CCAR2 Cell cycle and apoptosis regulator 2 in Chlorocebus sabaeus [A0A0D9RUX9]

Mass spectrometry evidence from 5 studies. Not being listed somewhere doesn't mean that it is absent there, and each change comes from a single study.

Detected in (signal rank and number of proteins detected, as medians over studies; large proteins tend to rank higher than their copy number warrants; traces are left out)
• Vero E6 cells: #270 of 5100 (2 studies, 220 to 320)
• Vero E6 cells (Chlorocebus sabaeus with Severe acute respiratory syndrome coronavirus 2): #480 of 4300 (4 studies, 220 to 640)
• COS-7 cells: #660 of 7900 (1 study)